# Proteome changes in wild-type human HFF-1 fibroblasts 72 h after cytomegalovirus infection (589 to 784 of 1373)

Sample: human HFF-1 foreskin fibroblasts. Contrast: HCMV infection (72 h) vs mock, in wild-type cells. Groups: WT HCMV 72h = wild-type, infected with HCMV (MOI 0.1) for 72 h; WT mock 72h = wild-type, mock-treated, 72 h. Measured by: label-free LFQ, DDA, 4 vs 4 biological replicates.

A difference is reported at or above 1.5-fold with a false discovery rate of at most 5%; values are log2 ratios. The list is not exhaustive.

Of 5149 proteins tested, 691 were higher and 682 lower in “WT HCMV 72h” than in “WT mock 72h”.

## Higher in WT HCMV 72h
gene name,protein,log2 ratio,same direction in
NDUFAF2,NADH dehydrogenase [ubiquinone] 1 alpha subcomplex assembly factor 2,+0.9,4/4
TRMT10C,tRNA methyltransferase 10 homolog C,+0.9,4/4
IGSF8,Immunoglobulin superfamily member 8,+0.9,4/4
HLA-A,"HLA class I histocompatibility antigen, A alpha chain",+0.9,4/4
PARP12,Protein mono-ADP-ribosyltransferase PARP12,+0.9,4/4
NVL,Nuclear valosin-containing protein-like,+0.9,4/4
TNFRSF10B,Tumor necrosis factor receptor superfamily member 10B,+0.9,3/3
RNF20,E3 ubiquitin-protein ligase BRE1A,+0.9,4/4
HCCS,Holocytochrome c-type synthase,+0.9,4/4
TSFM,"Elongation factor Ts, mitochondrial",+0.9,4/4
RRP15,RRP15-like protein,+0.9,4/4
SPOUT1,28S rRNA (uridine-N(3))-methyltransferase,+0.9,4/4
NOL6,Nucleolar protein 6,+0.9,4/4
XAB2,Pre-mRNA-splicing factor SYF1,+0.9,4/4
NKRF,NF-kappa-B-repressing factor,+0.9,4/4
POLR2L,"DNA-directed RNA polymerases I, II, and III subunit RPABC5",+0.9,2/2
PARP14,Protein mono-ADP-ribosyltransferase PARP14,+0.9,4/4
TFB2M,"Dimethyladenosine transferase 2, mitochondrial",+0.9,4/4
HIGD1A,"HIG1 domain family member 1A, mitochondrial",+0.9,4/4
NUDT19,Acyl-coenzyme A diphosphatase NUDT19,+0.9,4/4
GRN,Progranulin,+0.8,4/4
SMARCA5,SWI/SNF-related matrix-associated actin-dependent regulator of chromatin subfamily A member 5,+0.8,4/4
ACSL4,Long-chain-fatty-acid--CoA ligase 4,+0.8,4/4
HSPH1,Heat shock protein 105 kDa,+0.8,4/4
PI4K2A,Phosphatidylinositol 4-kinase type 2-alpha,+0.8,4/4
MRPS2,Small ribosomal subunit protein uS2m,+0.8,4/4
TMEM33,Transmembrane protein 33,+0.8,4/4
RNF40,E3 ubiquitin-protein ligase BRE1B,+0.8,4/4
TERF2,Telomeric repeat-binding factor 2,+0.8,4/4
FKBP5,Peptidyl-prolyl cis-trans isomerase FKBP5,+0.8,4/4
SDCBP,Syntenin-1,+0.8,4/4
DNAJA1,DnaJ homolog subfamily A member 1,+0.8,4/4
IDH3B,"Isocitrate dehydrogenase [NAD] subunit beta, mitochondrial",+0.8,4/4
WDR3,WD repeat-containing protein 3,+0.8,4/4
NCOA5,Nuclear receptor coactivator 5,+0.8,4/4
TRRAP,Transformation/transcription domain-associated protein,+0.8,4/4
SELENOS,Selenoprotein S,+0.8,4/4
BDH1,"D-beta-hydroxybutyrate dehydrogenase, mitochondrial",+0.8,4/4
AGTRAP,Type-1 angiotensin II receptor-associated protein,+0.8,4/4
MLH1,DNA mismatch repair protein Mlh1,+0.8,4/4
HK2,Hexokinase-2,+0.8,4/4
RBM19,Probable RNA-binding protein 19,+0.8,4/4
LETMD1,LETM1 domain-containing protein 1,+0.8,4/4
WRNIP1,ATPase WRNIP1,+0.8,4/4
RTN4IP1,"NAD(P)H oxidoreductase RTN4IP1, mitochondrial",+0.8,4/4
AKAP17A,A-kinase anchor protein 17A,+0.8,4/4
DNAJA3,"DnaJ homolog subfamily A member 3, mitochondrial",+0.8,4/4
ALG8,"Dolichyl pyrophosphate Glc1Man9GlcNAc2 alpha-1,3-glucosyltransferase",+0.8,4/4
VRK1,Serine/threonine-protein kinase VRK1,+0.8,4/4
TOMM40,Mitochondrial import receptor subunit TOM40 homolog,+0.8,4/4
SHFL,Shiftless antiviral inhibitor of ribosomal frameshifting protein,+0.8,4/4
CLEC11A,C-type lectin domain family 11 member A,+0.8,4/4
UTP25,U3 small nucleolar RNA-associated protein 25 homolog,+0.8,4/4
NOL11,Nucleolar protein 11,+0.8,4/4
LONP1,"Lon protease homolog, mitochondrial",+0.8,4/4
MRPS34,Small ribosomal subunit protein mS34,+0.8,4/4
ACBD5,Acyl-CoA-binding domain-containing protein 5,+0.8,4/4
AKAP8L,A-kinase anchor protein 8-like,+0.8,4/4
DNAJC1,DnaJ homolog subfamily C member 1,+0.8,4/4
LPCAT4,Lysophospholipid acyltransferase LPCAT4,+0.8,4/4
SCARB1,Scavenger receptor class B member 1,+0.8,4/4
EXT2,Exostosin-2,+0.8,4/4
TIMM13,Mitochondrial import inner membrane translocase subunit Tim13,+0.8,4/4
MED1,Mediator of RNA polymerase II transcription subunit 1,+0.8,4/4
CORO7/PAM16,Coronin-7,+0.8,4/4
PRIM2,DNA primase large subunit,+0.8,4/4
TMF1,TATA element modulatory factor,+0.8,4/4
SLC25A5,ADP/ATP translocase 2,+0.8,4/4
VMP1,Vacuole membrane protein 1,+0.8,4/4
PTPN2,Tyrosine-protein phosphatase non-receptor type 2,+0.8,4/4
MTHFD2,"Bifunctional methylenetetrahydrofolate dehydrogenase/cyclohydrolase, mitochondrial",+0.8,4/4
CTNNBL1,Beta-catenin-like protein 1,+0.8,4/4
NPC2,NPC intracellular cholesterol transporter 2,+0.8,4/4
TRIM24,Transcription intermediary factor 1-alpha,+0.8,4/4
BAIAP2L1,BAR/IMD domain-containing adapter protein 2-like 1,+0.8,4/4
DMD,Dystrophin,+0.8,4/4
DHPS,Deoxyhypusine synthase,+0.8,4/4
ERCC4,DNA repair endonuclease XPF,+0.8,4/4
UTP3,Something about silencing protein 10,+0.8,4/4
CCN1,CCN family member 1,+0.8,4/4
MRPL57,Large ribosomal subunit protein mL63,+0.8,4/4
MCMBP,Mini-chromosome maintenance complex-binding protein,+0.8,4/4
BCL2L13,Bcl-2-like protein 13,+0.8,4/4
FOSL2,Fos-related antigen 2,+0.8,4/4
PC,"Pyruvate carboxylase, mitochondrial",+0.8,4/4
NMI,N-myc-interactor,+0.8,4/4
MSH6,DNA mismatch repair protein Msh6,+0.8,4/4
EMILIN2,EMILIN-2,+0.8,4/4
ANXA3,Annexin A3,+0.8,4/4
LRRC8A,Volume-regulated anion channel subunit LRRC8A,+0.8,4/4
SCAF4,SR-related and CTD-associated factor 4,+0.8,4/4
MPHOSPH10,U3 small nucleolar ribonucleoprotein protein MPP10,+0.8,4/4
LRPPRC,"Leucine-rich PPR motif-containing protein, mitochondrial",+0.8,4/4
MRPS28,Small ribosomal subunit protein bS1m,+0.8,4/4
UQCR10,Cytochrome b-c1 complex subunit 9,+0.8,4/4
ODR4,Protein odr-4 homolog,+0.8,4/4
MANF,Mesencephalic astrocyte-derived neurotrophic factor,+0.8,4/4
ITPRIP,"Inositol 1,4,5-trisphosphate receptor-interacting protein",+0.8,4/4

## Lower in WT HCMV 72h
gene name,name,log2 ratio,same direction in
NEXN,Nexilin,-0.9,4/4
DPYD,Dihydropyrimidine dehydrogenase [NADP(+)],-0.9,4/4
PLCD1,"1-phosphatidylinositol 4,5-bisphosphate phosphodiesterase delta-1",-0.9,4/4
ACE,Angiotensin-converting enzyme,-0.9,4/4
PPIP5K2,Inositol hexakisphosphate and diphosphoinositol-pentakisphosphate kinase 2,-0.9,4/4
APEH,Acylamino-acid-releasing enzyme,-0.9,4/4
SH3BGRL,Adapter SH3BGRL,-0.9,4/4
AHNAK,Neuroblast differentiation-associated protein AHNAK,-0.9,4/4
DENR,Density-regulated protein,-0.9,4/4
FERMT2,Fermitin family homolog 2,-0.9,4/4
CRIP2,Cysteine-rich protein 2,-0.9,4/4
H1-5,Histone H1.5,-0.9,4/4
PRKCA,Protein kinase C alpha type,-0.9,4/4
GSN,Gelsolin,-0.9,4/4
C11orf68,UPF0696 protein C11orf68,-0.9,4/4
PPP1R14B,Protein phosphatase 1 regulatory subunit 14B,-0.9,4/4
EPS8,Epidermal growth factor receptor kinase substrate 8,-0.9,4/4
GALK1,Galactokinase,-0.9,4/4
CDC42EP2,Cdc42 effector protein 2,-0.9,2/2
CHMP3,Charged multivesicular body protein 3,-0.9,4/4
DNM1,Dynamin-1,-0.9,4/4
PIP5K1C,Phosphatidylinositol 4-phosphate 5-kinase type-1 gamma,-0.9,4/4
AKAP12,A-kinase anchor protein 12,-0.9,4/4
MYL6,Myosin light polypeptide 6,-0.9,4/4
PLXND1,Plexin-D1,-0.9,4/4
EEF2K,Eukaryotic elongation factor 2 kinase,-0.9,4/4
NUDT3,Diphosphoinositol polyphosphate phosphohydrolase 1,-0.9,3/3
TXNIP,Thioredoxin-interacting protein,-0.9,2/2
EFEMP2,EGF-containing fibulin-like extracellular matrix protein 2,-0.9,4/4
SEC24D,Protein transport protein Sec24D,-0.9,4/4
GPSM1,G-protein-signaling modulator 1,-0.9,4/4
SH3GL1,Endophilin-A2,-0.9,4/4
PLXNB2,Plexin-B2,-0.9,4/4
TRIO,Triple functional domain protein,-0.9,4/4
DNPH1,5-hydroxymethyl-dUMP N-hydrolase,-0.9,3/3
RHOBTB3,Rho-related BTB domain-containing protein 3,-0.9,2/2
NIBAN1,Protein Niban 1,-0.9,4/4
CHUK,Inhibitor of nuclear factor kappa-B kinase subunit alpha,-0.9,4/4
MPI,Mannose-6-phosphate isomerase,-0.9,4/4
GRK2,Beta-adrenergic receptor kinase 1,-0.9,4/4
SKIC3,Superkiller complex protein 3,-0.9,4/4
AK1,Adenylate kinase isoenzyme 1,-0.9,4/4
TCP11L1,T-complex protein 11-like protein 1,-0.9,4/4
ADH5,Alcohol dehydrogenase class-3,-0.9,4/4
ANTXR1,Anthrax toxin receptor 1,-0.9,4/4
TBK1,Serine/threonine-protein kinase TBK1,-0.9,4/4
PSPH,Phosphoserine phosphatase,-0.9,4/4
ARFGAP3,ADP-ribosylation factor GTPase-activating protein 3,-0.9,4/4
SYNPO,Synaptopodin,-0.9,4/4
FAH,Fumarylacetoacetase,-0.9,4/4
CCDC25,Coiled-coil domain-containing protein 25,-0.9,4/4
ACTR1B,Beta-centractin,-0.9,4/4
GNG12,Guanine nucleotide-binding protein G(I)/G(S)/G(O) subunit gamma-12,-0.9,4/4
DPY19L4,Probable C-mannosyltransferase DPY19L4,-0.9,3/3
VASP,Vasodilator-stimulated phosphoprotein,-0.9,4/4
PACS1,Phosphofurin acidic cluster sorting protein 1,-0.9,4/4
MEMO1,Protein MEMO1,-0.9,4/4
SMYD3,Histone-lysine N-methyltransferase SMYD3,-0.9,4/4
CAPN2,Calpain-2 catalytic subunit,-0.9,4/4
PAWR,PRKC apoptosis WT1 regulator protein,-0.9,4/4
EIF2AK4,eIF-2-alpha kinase GCN2,-0.9,4/4
UBE2V1,Ubiquitin-conjugating enzyme E2 variant 1,-0.9,4/4
PPP3R1,Calcineurin subunit B type 1,-0.9,3/3
SYNJ2,Synaptojanin-2,-0.9,4/4
LANCL1,Glutathione S-transferase LANCL1,-0.9,4/4
PPP2R5E,Serine/threonine-protein phosphatase 2A 56 kDa regulatory subunit epsilon isoform,-0.9,4/4
PTPA,Serine/threonine-protein phosphatase 2A activator,-0.9,4/4
TP53I3,Quinone oxidoreductase PIG3,-0.9,4/4
HMGN2,Non-histone chromosomal protein HMG-17,-0.9,4/4
NEK7,Serine/threonine-protein kinase Nek7,-0.9,4/4
FNBP1,Formin-binding protein 1,-0.9,4/4
ANXA11,Annexin A11,-0.9,4/4
ABHD14B,Putative protein-lysine deacylase ABHD14B,-0.8,4/4
TCEAL3/TCEAL5,Transcription elongation factor A protein-like 3,-0.8,4/4
ATG3,Ubiquitin-like-conjugating enzyme ATG3,-0.8,4/4
RIN1,Ras and Rab interactor 1,-0.8,4/4
SASH1,SAM and SH3 domain-containing protein 1,-0.8,4/4
TMSB10,Thymosin beta-10,-0.8,4/4
CTNNB1,Catenin beta-1,-0.8,4/4
ACTN4,Alpha-actinin-4,-0.8,4/4
CD109,CD109 antigen,-0.8,4/4
ITGAV,Integrin alpha-V,-0.8,4/4
XPOT,Exportin-T,-0.8,4/4
STK38,Serine/threonine-protein kinase 38,-0.8,4/4
AAMDC,Mth938 domain-containing protein,-0.8,4/4
MAP3K20,Mitogen-activated protein kinase kinase kinase 20,-0.8,4/4
CNN3,Calponin-3,-0.8,4/4
MAP4K5,Mitogen-activated protein kinase kinase kinase kinase 5,-0.8,4/4
ACTR2,Actin-related protein 2,-0.8,4/4
ANO6,Anoctamin-6,-0.8,4/4
SGTB,Small glutamine-rich tetratricopeptide repeat-containing protein beta,-0.8,4/4
PYCR3,Pyrroline-5-carboxylate reductase 3,-0.8,4/4
ANAPC1,Anaphase-promoting complex subunit 1,-0.8,3/3
GPR176,G-protein coupled receptor 176,-0.8,4/4
CNRIP1,CB1 cannabinoid receptor-interacting protein 1,-0.8,4/4
EML1,Echinoderm microtubule-associated protein-like 1,-0.8,4/4
JAK1,Tyrosine-protein kinase JAK1,-0.8,4/4
VTA1,Vacuolar protein sorting-associated protein VTA1 homolog,-0.8,4/4